# Drosophila melanogaster Eukaryotic translation initiation factor 3 subunit F-1 (eIF3f1)

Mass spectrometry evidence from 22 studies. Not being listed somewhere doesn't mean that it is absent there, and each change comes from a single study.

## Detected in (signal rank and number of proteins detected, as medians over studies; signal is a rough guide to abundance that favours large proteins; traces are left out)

• preblastoderm embryo extract; rank 420 of 2500 (1 study)
• S2R+ cells; rank 620 of 4200 (1 study)
• prepupa; rank 950 of 6900 (1 study)
• larva; rank 890 of 5100 (2 studies, 540 to 1200)
• S2 cells; rank 480 of 1400 (1 study)
• embryo; rank 540 of 1600 (1 study)
• S2 cells (Drosophila melanogaster with Cricket paralysis virus); rank 500 of 1400 (1 study)
• flight muscle; rank 680 of 2200 (1 study)
• midgut; rank 750 of 2400 (1 study)
• whole body; rank 1100 of 4900 (2 studies, 950 to 1200)
• trachea; rank 430 of 700 (1 study)
• head; rank 1200 of 4600 (4 studies, 500 to 1900)
• testis; rank 1700 of 5700 (1 study)
• male accessory gland; rank 890 of 1500 (1 study)

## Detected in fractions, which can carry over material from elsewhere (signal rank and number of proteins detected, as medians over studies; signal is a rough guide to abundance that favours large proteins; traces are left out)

• L2-4 cells, final pellet; rank 240 of 3300 (1 study)
• embryo, nucleus; rank 300 of 3600 (1 study)
• L2-4 cells, chromatin; rank 370 of 3400 (1 study)
• L2-4 cells, cytoplasm; rank 380 of 3300 (1 study)
• L2-4 cells, membranes; rank 470 of 3900 (1 study)
• S2 cells, lipid droplets; rank 580 of 4100 (1 study)
• L2-4 cells, soluble nuclear extract; rank 670 of 3800 (1 study)

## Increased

• P. entomophila infection (6 h) vs uninfected, in dissected guts of adult male Drosophila melanogaster: 2.8× (n=5)
• P. entomophila infection (16 h) vs uninfected, in dissected guts of adult male Drosophila melanogaster: 4.1× (n=5)
• P. entomophila infection (16 h) vs uninfected, in dissected guts of adult female Drosophila melanogaster: 4.1× (n=5)

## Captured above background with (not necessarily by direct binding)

• Golgi Mgat2-TurboID vs lacZ without TurboID, in NeutrAvidin pull-downs of biotinylated proteins from fat body of non-ablated Drosophila melanogaster larvae, sampled at the 0 h time point: 4.5× (n=3)
• cytosolic V5-TurboID vs lacZ without TurboID, in NeutrAvidin pull-downs of biotinylated proteins from fat body of non-ablated Drosophila melanogaster larvae, sampled at the 0 h time point: 13× (n=3)
• UV crosslinked vs non-crosslinked, in oligo-dT polyA+ RNA pull-downs from Drosophila S2 cells: 11× (n=3)
• formaldehyde crosslinked vs non-crosslinked, in oligo-dT polyA+ RNA pull-downs from Drosophila S2 cells: 9.2× (n=3)